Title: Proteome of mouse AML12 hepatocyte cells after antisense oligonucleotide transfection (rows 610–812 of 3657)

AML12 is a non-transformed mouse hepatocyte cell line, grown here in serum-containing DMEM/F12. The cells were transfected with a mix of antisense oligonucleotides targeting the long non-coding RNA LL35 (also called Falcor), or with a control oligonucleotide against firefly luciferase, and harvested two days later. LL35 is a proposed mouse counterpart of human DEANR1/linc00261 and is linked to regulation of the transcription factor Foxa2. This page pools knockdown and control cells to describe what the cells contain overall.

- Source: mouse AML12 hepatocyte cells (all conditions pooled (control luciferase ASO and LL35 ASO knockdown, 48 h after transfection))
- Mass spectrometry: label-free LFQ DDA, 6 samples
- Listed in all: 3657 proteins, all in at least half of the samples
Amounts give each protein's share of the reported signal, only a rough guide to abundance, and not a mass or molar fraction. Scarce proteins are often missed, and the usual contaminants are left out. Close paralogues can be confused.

610. Tpp2: 340 ppm
611. Psmb1: 340 ppm
612. Zyx: 340 ppm
613. Ola1: 340 ppm
614. Arf4: 340 ppm
615. Hsph1: 340 ppm
616. Npepps: 340 ppm
617. Flnc: 340 ppm
618. Casp3: 340 ppm
619. Pds5a: 330 ppm
620. Ppil1: 330 ppm
621. Psmc6: 330 ppm
622. Lin7c: 330 ppm
623. Nedd4: 330 ppm
624. Septin11: 330 ppm
625. Hadha: 330 ppm
626. Rab6a/Rab6b: 330 ppm
627. Ccdc22: 330 ppm
628. Arl8a: 330 ppm
629. Thrap3: 330 ppm
630. Rps24: 330 ppm
631. Sarnp: 320 ppm
632. Dync1h1: 320 ppm
633. Clint1: 320 ppm
634. Tubb4a: 320 ppm
635. Ube2i: 320 ppm
636. Nop2: 320 ppm
637. Nln: 320 ppm
638. Copa: 320 ppm
639. Ctnnb1: 320 ppm
640. Rad23b: 320 ppm
641. Eif3h: 320 ppm
642. Atp1b3: 320 ppm
643. Ahsa1: 320 ppm
644. Jpt1: 320 ppm
645. Api5: 310 ppm
646. Pfkl: 310 ppm
647. Cox4i1: 310 ppm
648. Far1: 310 ppm
649. Wars1: 310 ppm
650. Ndrg1: 310 ppm
651. Snrpd1: 310 ppm
652. Ipo5: 310 ppm
653. Prmt1: 310 ppm
654. Dkc1: 310 ppm
655. Eci1: 310 ppm
656. Usp14: 310 ppm
657. Atp5mf: 310 ppm
658. Atp6v1h: 310 ppm
659. Mcm5: 310 ppm
660. Rpl38: 300 ppm
661. Vwa8: 300 ppm
662. Ttll12: 300 ppm
663. Luc7l2: 300 ppm
664. Cdh1: 300 ppm
665. Aifm1: 300 ppm
666. Hmga1: 300 ppm
667. Eif5b: 300 ppm
668. Mtap: 300 ppm
669. Hnrnpll: 300 ppm
670. Jup: 300 ppm
671. Sub1: 300 ppm
672. Ctps1: 300 ppm
673. Akr1b8: 300 ppm
674. Aimp1: 300 ppm
675. Hnrnpdl: 300 ppm
676. Abce1: 300 ppm
677. Atp5pf: 300 ppm
678. Eif3i: 300 ppm
679. Nt5c: 290 ppm
680. Slc3a2: 290 ppm
681. Ssb: 290 ppm
682. Rock2: 290 ppm
683. Mthfd1: 290 ppm
684. Psma3: 290 ppm
685. Txndc17: 290 ppm
686. Mapre1: 290 ppm
687. Rrbp1: 290 ppm
688. Psmc2: 290 ppm
689. Rps29: 290 ppm
690. Tecr: 290 ppm
691. Iars1: 290 ppm
692. Cox5b: 290 ppm
693. Mcu: 290 ppm
694. Agfg1: 290 ppm
695. Etf1: 290 ppm
696. Kars1: 290 ppm
697. Ephx1: 290 ppm
698. Acly: 290 ppm
699. Fxr1: 280 ppm
700. Ppid: 280 ppm
701. H2ac21: 280 ppm
702. Rars1: 280 ppm
703. Hnrnpul1: 280 ppm
704. Prxl2a: 280 ppm
705. Prep: 280 ppm
706. Sf3b1: 280 ppm
707. Cacybp: 280 ppm
708. Niban2: 280 ppm
709. Ugt1a6: 280 ppm
710. Bag2: 280 ppm
711. Npc2: 280 ppm
712. Farsb: 280 ppm
713. Acads: 280 ppm
714. Slk: 280 ppm
715. Ddx1: 270 ppm
716. Spr: 270 ppm
717. Atp1a1: 270 ppm
718. Mcm4: 270 ppm
719. Ddx39a: 270 ppm
720. Cbx5: 270 ppm
721. Dek: 270 ppm
722. Glod4: 270 ppm
723. Rtcb: 270 ppm
724. Eppk1: 270 ppm
725. Bid: 270 ppm
726. Atp5pb: 270 ppm
727. Luc7l3: 270 ppm
728. Btf3: 270 ppm
729. Psmd1: 270 ppm
730. Snrpb/Snrpn: 270 ppm
731. Psma4: 270 ppm
732. Dpysl3: 270 ppm
733. Mcm7: 270 ppm
734. Eif1a: 270 ppm
735. Psmd6: 270 ppm
736. Upf1: 270 ppm
737. Dsg2: 270 ppm
738. Psmd3: 270 ppm
739. Idh3b: 270 ppm
740. Paics: 270 ppm
741. Pitpna: 270 ppm
742. Dnpep: 270 ppm
743. Rab8a: 270 ppm
744. Ube2k: 270 ppm
745. Sumo1: 270 ppm
746. Tmed9: 270 ppm
747. Chchd3: 260 ppm
748. Dctn1: 260 ppm
749. Eps8l2: 260 ppm
750. Rpn2: 260 ppm
751. Atp6v1b2: 260 ppm
752. Tcea1: 260 ppm
753. Vil1: 260 ppm
754. Tnpo1: 260 ppm
755. Capza2: 260 ppm
756. Capn2: 260 ppm
757. Dnajb11: 260 ppm
758. Nap1l4: 260 ppm
759. Ndufa8: 260 ppm
760. Eif3l: 260 ppm
761. Padi2: 260 ppm
762. Bin1: 260 ppm
763. Top1: 260 ppm
764. Psmc3: 260 ppm
765. Ilf2: 260 ppm
766. Bzw1: 260 ppm
767. Rab1a: 260 ppm
768. Nasp: 260 ppm
769. Nsdhl: 260 ppm
770. Vapb: 260 ppm
771. Ppm1g: 260 ppm
772. Tjp1: 250 ppm
773. Acsl5: 250 ppm
774. Copb1: 250 ppm
775. Gnai2: 250 ppm
776. Sf3b2: 250 ppm
777. Ddx19a: 250 ppm
778. Nfu1: 250 ppm
779. Gpd1l: 250 ppm
780. Gstm1: 250 ppm
781. Tmco1: 250 ppm
782. Suclg1: 250 ppm
783. Tpd52l2: 250 ppm
784. Psmd11: 250 ppm
785. Bcap31: 250 ppm
786. Skp1: 250 ppm
787. Timm50: 250 ppm
788. Tspan8: 250 ppm
789. Myo1c: 250 ppm
790. Cdc37: 250 ppm
791. Psmd13: 250 ppm
792. Ruvbl1: 250 ppm
793. Anp32e: 250 ppm
794. Grpel1: 250 ppm
795. Rps23: 250 ppm
796. M6pr: 250 ppm
797. Ubxn1: 250 ppm
798. Rbmxl1: 250 ppm
799. Mtch2: 240 ppm
800. Nipsnap1: 240 ppm
801. Bax: 240 ppm
802. Actbl2: 240 ppm
803. Pcbd1: 240 ppm, seen in 5 of 6
804. Gsdmd: 240 ppm
805. Tm9sf2: 240 ppm
806. Septin7: 240 ppm
807. Hadhb: 240 ppm
808. Mark2: 240 ppm
809. Pdap1: 240 ppm
810. Gatd3: 240 ppm
811. Tbca: 240 ppm
812. Tcerg1: 240 ppm